dbt-1, Lipoamide acyltransferase component of branched-chain alpha-keto acid dehydrogenase complex, mitochondrial, Caenorhabditis elegans

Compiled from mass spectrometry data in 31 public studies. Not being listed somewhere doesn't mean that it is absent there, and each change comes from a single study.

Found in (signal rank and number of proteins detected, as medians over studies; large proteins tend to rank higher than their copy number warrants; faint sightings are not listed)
• gravid adult  no. 370 of 3400 (1 study)
• intestine  no. 300 of 2100 (1 study)
• whole animal  no. 500 of 4700 (4 studies, 360 to 700)
• whole organism  no. 490 of 4100 (6 studies, 450 to 1500)
• young adult  no. 540 of 4900 (3 studies, 190 to 590)
• whole body  no. 670 of 4900 (10 studies, middle half 600 to 760)
• L4 larva  no. 690 of 3800 (2 studies, 660 to 730)
• larva  no. 740 of 3300 (1 study)
• adult worm  no. 680 of 2100 (1 study)
• dauer larva  no. 960 of 3100 (1 study)
• whole worm  no. 900 of 1400 (1 study)
• gonad  no. 1500 of 2500 (1 study)

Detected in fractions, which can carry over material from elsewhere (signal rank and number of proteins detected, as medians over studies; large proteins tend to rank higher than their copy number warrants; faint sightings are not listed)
• whole animal, polysomes  no. 250 of 2900 (1 study)
• whole animal, insoluble fraction  no. 340 of 3900 (1 study)
• L4 larva, mitochondria  no. 530 of 5900 (1 study)
• whole-animal lysate, insoluble fraction  no. 600 of 2700 (1 study)
• whole-animal lysate, soluble fraction  no. 740 of 4000 (1 study)

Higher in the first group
• added Hsp16.2 vs no added chaperone — insoluble fraction of lysate from non-synchronized hsp-17 deletion Caenorhabditis elegans heated at 37 °C — 3-fold (n=4)
• added Sip1 vs no added chaperone — insoluble fraction of lysate from non-synchronized hsp-17 deletion Caenorhabditis elegans heated at 37 °C — 1.9-fold (n=4)

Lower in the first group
• day 5 vs day 1 of adulthood, wild type — whole adult C. elegans worms — 1.9-fold (n=4)
• day 15 vs day 1 of adulthood, wild type — whole adult C. elegans worms — 2.2-fold (n=4)
• metformin (100 mM) vs untreated, in wild-type worms — whole wild-type Caenorhabditis elegans worms grown on E. coli — 1.6-fold (n=3)

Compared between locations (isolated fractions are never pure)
• gonad vs intestine, single-worm tissue — Caenorhabditis elegans — 19-fold lower (n=6)
• gonad vs intestine, tissue pooled from five worms — Caenorhabditis elegans — 18-fold lower (n=4)
• gonad vs intestine — Caenorhabditis elegans — 28-fold lower (n=3)